Mus musculus Asl (Argininosuccinate lyase) (entries 1 to 210 of 421)

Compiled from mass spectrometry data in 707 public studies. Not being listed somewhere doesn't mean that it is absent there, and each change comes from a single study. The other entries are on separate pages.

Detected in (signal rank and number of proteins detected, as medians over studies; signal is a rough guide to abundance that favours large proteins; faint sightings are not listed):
• Paneth cells (Mus musculus with Salmonella enterica) [no. 33 of 4600 (1 study)]
• Paneth cells [no. 34 of 4600 (1 study)]
• liver [no. 80 of 4300 (99 studies, middle half 54 to 120)]
• kidney tubules [no. 140 of 6100 (2 studies, 130 to 140)]
• NSC-34 cells [no. 150 of 6300 (1 study)]
• hepatocytes [no. 150 of 3900 (5 studies, 65 to 730)]
• primary hepatocytes [no. 180 of 4900 (2 studies, 110 to 250)]
• kidney [no. 270 of 4800 (28 studies, middle half 200 to 330)]
• N9 microglia [no. 330 of 6300 (1 study)]
• kidney (Mus musculus with Mouse kidney parvovirus) [no. 200 of 2100 (1 study)]
• kidney cortex [no. 230 of 1800 (1 study)]
• cortical astrocytes [no. 560 of 6500 (1 study)]
• glomerulus [no. 470 of 4200 (5 studies, 360 to 2500)]
• glomeruli [no. 730 of 9700 (1 study)]
• pancreas [no. 540 of 4800 (4 studies, 160 to 630)]
• lacrimal gland [no. 310 of 1500 (1 study)]
• midbrain [no. 590 of 5100 (1 study)]
• reprogrammed hepatocytes [no. 550 of 3800 (1 study)]
• LM3 cells [no. 680 of 5800 (1 study)]
• blood plasma (Mus musculus with Candida albicans) [no. 190 of 450 (1 study)]
• lung fibroblasts [no. 780 of 7100 (1 study)]
• B16-F10 cells [no. 800 of 7400 (1 study)]
• primary neurons [no. 900 of 9200 (1 study)]
• lens fiber cells [no. 460 of 2300 (1 study)]
• colon (Mus musculus with Citrobacter rodentium) [no. 670 of 4700 (1 study)]
• cultured microglia [no. 820 of 7000 (1 study)]
• B16 cells [no. 750 of 5600 (1 study)]
• MH22a cells [no. 800 of 6300 (1 study)]
• spinal cord macrophages [no. 930 of 8400 (1 study)]
• Hoxb8-derived macrophages [no. 750 of 5100 (2 studies, 660 to 840)]
• prostate [no. 590 of 3100 (2 studies, 580 to 600)]
• peripheral nerve [no. 580 of 2900 (1 study)]
• submandibular gland [no. 660 of 3900 (1 study)]
• pancreatic cancer organoids [no. 790 of 5100 (1 study)]
• nucleus pulposus [no. 740 of 4300 (1 study)]
• bone marrow inflammatory monocytes [no. 940 of 6700 (1 study)]
• C2C12 myoblasts [no. 480 of 1700 (1 study)]
• preosteoclasts [no. 890 of 5600 (1 study)]
• blood serum [no. 360 of 840 (3 studies, 230 to 720)]
• liver sinusoidal endothelial cells [no. 990 of 6500 (1 study)]
• trachea [no. 450 of 1300 (1 study)]
• granulosa cells [no. 730 of 3200 (1 study)]
• small cell lung cancer cells [no. 990 of 5700 (1 study)]
• distal colon [no. 1000 of 6000 (1 study)]
• T cells [no. 1000 of 6100 (3 studies, 940 to 2300)]
• naive CD4+ T cells [no. 830 of 3800 (3 studies, 560 to 1600)]
• neural retina [no. 1100 of 6200 (2 studies, 820 to 1300)]
• ovary [no. 1100 of 6900 (2 studies, 740 to 1500)]
• lymph node T cells [no. 1200 of 7000 (1 study)]
• splenic red pulp macrophages [no. 1100 of 6400 (1 study)]
• alveolar macrophages [no. 880 of 4000 (1 study)]
• epididymal white adipose tissue [no. 970 of 4800 (5 studies, 510 to 1500)]
• lens [no. 780 of 3100 (2 studies, 490 to 1100)]
• large intestine [no. 1200 of 7300 (1 study)]
• T-cell blasts [no. 920 of 4100 (1 study)]
• proximal colon [no. 1100 of 5900 (1 study)]
• rod photoreceptors [no. 470 of 1100 (1 study)]
• forebrain [no. 1300 of 7600 (1 study)]
• alveolar type 2 cells [no. 900 of 3700 (1 study)]
• thoracic aorta [no. 1300 of 7900 (1 study)]
• mini-oocytes [no. 1200 of 6000 (1 study)]
• cancer-associated fibroblasts [no. 1100 of 5500 (1 study)]
• AML cells [no. 1100 of 5600 (1 study)]
• peritoneal mast cells [no. 1100 of 4700 (1 study)]
• astrocytes [no. 1300 of 6800 (2 studies, 210 to 2300)]
• ileum [no. 1200 of 6100 (1 study)]
• urine [no. 700 of 2000 (1 study)]
• natural killer cells [no. 1100 of 4600 (2 studies, 940 to 1200)]
• tendon [no. 850 of 3000 (2 studies, 560 to 1100)]
• activated CD4+ T cells [no. 1100 of 4600 (2 studies, 790 to 1300)]
• thalamus [no. 1500 of 8800 (1 study)]
• sperm [no. 1100 of 4600 (2 studies, 880 to 1200)]
• bone marrow-derived macrophages [no. 960 of 3600 (13 studies, middle half 790 to 1100)]
• gonadal adipose tissue [no. 1300 of 6400 (1 study)]
• sciatic nerve [no. 1200 of 5500 (6 studies, 470 to 1500)]
• jejunum [no. 1200 of 5400 (3 studies, 550 to 1600)]
• spermatogonia [no. 1400 of 7300 (1 study)]
• subcutaneous adipose tissue [no. 1300 of 6200 (2 studies, 1200 to 1400)]
• diaphragm [no. 1300 of 6100 (1 study)]
• ventral tegmental area [no. 940 of 3200 (1 study)]
• blood basophils [no. 1000 of 3700 (1 study)]
• spleen [no. 1400 of 7500 (9 studies, middle half 1200 to 1900)]
• pancreatic islets [no. 1300 of 5900 (5 studies, 1100 to 1800)]
• podocytes [no. 1300 of 5500 (2 studies, 1200 to 1300)]
• embryo [no. 1300 of 5700 (1 study)]
• visceral adipose tissue [no. 1400 of 6300 (2 studies, 1300 to 1400)]
• sublingual gland [no. 1100 of 3900 (1 study)]
• Neuro-2a cells [no. 1200 of 5200 (4 studies, 660 to 1600)]
• iKras PDAC cells [no. 1200 of 5100 (1 study)]
• Hepa 1-6 cells [no. 1400 of 6100 (2 studies, 280 to 2500)]
• neuroblastoma tumor [no. 1600 of 8200 (2 studies, 810 to 2400)]
• macrophages [no. 1300 of 5500 (2 studies, 870 to 1800)]
• intestine [no. 1400 of 6000 (4 studies, 310 to 1600)]
• CD4+ T cells [no. 1400 of 6600 (8 studies, middle half 1200 to 1700)]
• Th2 cells [no. 1500 of 7200 (2 studies, 1200 to 1800)]
• pancreatic cancer cells [no. 1500 of 7100 (1 study)]
• abscess interface (Mus musculus with Staphylococcus aureus) [no. 840 of 2200 (1 study)]
• immortalized macrophages [no. 1100 of 3400 (2 studies, 770 to 1400)]
• microglia [no. 1400 of 5600 (10 studies, middle half 1100 to 1600)]
• saliva [no. 960 of 2700 (1 study)]
• kidney glomerulus [no. 1700 of 8800 (1 study)]
• bone marrow-derived dendritic cells [no. 1000 of 2900 (2 studies, 870 to 1100)]
• stomach [no. 1600 of 7700 (3 studies, 1500 to 1700)]
• leukemia stem cells [no. 1500 of 6100 (2 studies, 1300 to 1600)]
• retina [no. 1100 of 3100 (15 studies, middle half 710 to 1200)]
• testis [no. 1400 of 5200 (9 studies, middle half 1200 to 1700)]
• bone marrow-derived dendritic cells (Mus musculus with Murine coronavirus) [no. 960 of 2600 (1 study)]
• peritoneal macrophages [no. 1600 of 6800 (1 study)]
• AML12 cells [no. 1200 of 4100 (3 studies, 760 to 1800)]
• CLU177 cells [no. 1200 of 4100 (1 study)]
• posterior presomitic mesoderm [no. 1700 of 7400 (1 study)]
• blood plasma [no. 600 of 950 (4 studies, 500 to 850)]
• bone marrow neutrophils [no. 1200 of 4000 (3 studies, 940 to 2200)]
• ear dermis [no. 860 of 2000 (1 study)]
• ML-1 cells [no. 1600 of 7000 (1 study)]
• calvarial osteoblasts [no. 1400 of 4800 (1 study)]
• thymus [no. 1800 of 7800 (3 studies, 1400 to 2000)]
• NCU10K cells [no. 1200 of 3600 (1 study)]
• gastrocnemius muscle [no. 1300 of 4100 (3 studies, 890 to 2000)]
• mIMCD-3 cells [no. 1400 of 5100 (2 studies, 1000 to 1800)]
• subcutaneous white adipose tissue [no. 1600 of 6100 (3 studies, 1500 to 1600)]
• type II pneumocytes [no. 820 of 1600 (1 study)]
• hypothalamus [no. 1600 of 6000 (7 studies, 640 to 1700)]
• skin [no. 1500 of 5400 (2 studies)]
• γδT17 cells [no. 1600 of 6100 (1 study)]
• gastruloids [no. 1500 of 5000 (1 study)]
• BMA3.1A7 cells [no. 1500 of 5500 (1 study)]
• IMG microglial cells [no. 1800 of 7700 (2 studies, 1800 to 1900)]
• ascites [no. 800 of 1500 (2 studies, 740 to 860)]
• brown adipose tissue [no. 1400 of 4600 (9 studies, middle half 1100 to 1900)]
• skin fibroblasts [no. 1500 of 5400 (1 study)]
• embryonic fibroblasts [no. 1600 of 5900 (22 studies, middle half 1400 to 2400)]
• anterior presomitic mesoderm [no. 1800 of 7500 (1 study)]
• LLC cells [no. 1600 of 5500 (1 study)]
• RAW264.7 cells [no. 1500 of 5100 (4 studies, 800 to 2300)]
• adipose tissue [no. 1700 of 6500 (1 study)]
• colon [no. 1300 of 3700 (10 studies, middle half 1000 to 1600)]
• CD8+ T cells [no. 1700 of 6500 (14 studies, middle half 1500 to 2200)]
• small intestine [no. 1700 of 6000 (2 studies, 1200 to 2200)]
• somites [no. 1900 of 7500 (1 study)]
• immortalized bone marrow-derived macrophages [no. 1500 of 5100 (3 studies, 650 to 1800)]
• MutuDC cells [no. 1700 of 6400 (1 study)]
• intestinal organoids [no. 1500 of 4600 (3 studies, 1100 to 1500)]
• kidney abscess (Mus musculus with Staphylococcus aureus) [no. 990 of 2100 (1 study)]
• bone marrow-derived macrophages (Mus musculus with Mycobacterium avium) [no. 1000 of 2100 (1 study)]
• mast cells [no. 1800 of 6600 (1 study)]
• cortical thymic epithelial cells [no. 1200 of 2900 (1 study)]
• paw skin [no. 1900 of 6900 (2 studies, 1400 to 2300)]
• tenocytes [no. 1800 of 6200 (1 study)]
• lung [no. 1700 of 5700 (18 studies, middle half 1300 to 2100)]
• dorsal root ganglion [no. 2000 of 7900 (3 studies, 1600 to 2400)]
• cytotoxic T cells [no. 1800 of 6600 (5 studies, 1600 to 2600)]
• naive CD8+ T cells [no. 1600 of 4700 (2 studies, 1300 to 1800)]
• BV-2 cells [no. 1800 of 6100 (4 studies, 1400 to 2300)]
• spleen T cells [no. 1300 of 3300 (1 study)]
• quadriceps muscle [no. 1300 of 3100 (3 studies, 570 to 1800)]
• C2C12 cells [no. 1900 of 7200 (1 study)]
• cortex [no. 1700 of 5400 (2 studies, 990 to 2400)]
• aorta [no. 1500 of 4400 (3 studies, 1500 to 2200)]
• bone marrow [no. 2000 of 7600 (2 studies, 1700 to 2300)]
• peritoneal exudate cells [no. 1600 of 4700 (1 study)]
• cerebellum [no. 1700 of 5500 (9 studies, middle half 1400 to 1900)]
• 3T3-L1 adipocytes [no. 1300 of 3000 (1 study)]
• bEnd.3 cells [no. 1700 of 5300 (2 studies, 1400 to 2000)]
• preMegE bone marrow progenitors [no. 1500 of 4200 (1 study)]
• TtT/GF cells [no. 1100 of 2000 (1 study)]
• Th17 cells [no. 1600 of 4600 (2 studies, 1400 to 1800)]
• neocortex [no. 1700 of 5100 (1 study)]
• mammary tumor cells [no. 1300 of 2800 (2 studies, 980 to 1600)]
• colon epithelial cells [no. 1800 of 5800 (4 studies, 1500 to 2700)]
• hippocampus [no. 1600 of 4500 (36 studies, middle half 1400 to 2000)]
• superior mesenteric artery [no. 1200 of 2400 (1 study)]
• EpH4 cells [no. 1000 of 1800 (1 study)]
• Y1 cells [no. 1400 of 3400 (1 study)]
• back skin dermis [no. 1100 of 1900 (1 study)]
• triceps brachii muscle [no. 1100 of 2000 (1 study)]
• activated B cells [no. 2200 of 7800 (2 studies, 2100 to 2300)]
• blood myeloid cells [no. 1900 of 6000 (1 study)]
• MIN6 cells [no. 1900 of 5600 (2 studies, 1600 to 2200)]
• cecum [no. 1600 of 4200 (1 study)]
• lung neutrophils [no. 1600 of 4000 (2 studies, 1200 to 1900)]
• gonadal white adipocytes [no. 2200 of 7600 (1 study)]
• neural progenitor cells [no. 1700 of 4600 (2 studies, 1600 to 1800)]
• synovial fluid [no. 1100 of 2000 (1 study)]
• head [no. 2000 of 5800 (1 study)]
• Ba/F3 cells [no. 1800 of 4900 (3 studies, 1400 to 1900)]
• aortic root [no. 1300 of 2400 (1 study)]
• blood progenitor cells [no. 2400 of 8300 (1 study)]
• osteoclasts [no. 1500 of 3400 (1 study)]
• cerebral cortex [no. 1800 of 5000 (11 studies, middle half 1500 to 2200)]
• brainstem [no. 1900 of 5000 (2 studies, 1600 to 2100)]
• pancreatic epithelial cells [no. 1900 of 5400 (1 study)]
• lung adenocarcinoma cells [no. 2000 of 5500 (1 study)]
• B cells [no. 2200 of 6800 (2 studies, 2000 to 2400)]
• muscle-tendon junction [no. 1600 of 3400 (1 study)]
• colonic mucus [no. 1000 of 1500 (1 study)]
• retinal progenitor cells [no. 1900 of 4700 (1 study)]
• dorsal root ganglion macrophages [no. 1200 of 1900 (1 study)]
• CT26 cells [no. 1200 of 2100 (1 study)]
• preCFU-E bone marrow progenitors [no. 1800 of 4400 (1 study)]
• spermatocytes [no. 2300 of 7000 (1 study)]
• cerebrospinal fluid [no. 1200 of 1900 (3 studies, 970 to 1200)]
• spleen B cells [no. 2100 of 5900 (2 studies, 2100 to 2200)]
• NIH-3T3 cells [no. 1900 of 4900 (7 studies, 1500 to 3000)]
• spinal cord [no. 1600 of 3300 (5 studies, 1100 to 1700)]
• gastric epithelial cells [no. 1800 of 4400 (1 study)]
• J774A.1 cells [no. 2100 of 5900 (1 study)]
• cultured hippocampal neurons [no. 1800 of 4400 (1 study)]
• brain [no. 2000 of 5200 (38 studies, middle half 1900 to 2300)]
• lung tumor [no. 2000 of 5000 (2 studies, 1300 to 2800)]